gnpda2 (Glucosamine-6-phosphate isomerase), Danio rerio [E7F0E2]

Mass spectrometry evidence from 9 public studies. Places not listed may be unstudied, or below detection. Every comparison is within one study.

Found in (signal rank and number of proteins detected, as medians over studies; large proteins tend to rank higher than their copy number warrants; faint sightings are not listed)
* PAC2 cells: rank 1000 of 6400 (1 study)
* sperm: rank 980 of 4700 (1 study)
* testis: rank 620 of 1100 (1 study)
* embryo: rank 1500 of 5700 (2 studies, 1400 to 1600)
* larva: rank 1500 of 6000 (1 study)
* atrium: rank 1500 of 5300 (1 study)
* endothelial cells: rank 910 of 2000 (1 study)
* ventricle: rank 1700 of 5000 (1 study)
* larval trunk: rank 2400 of 5700 (1 study)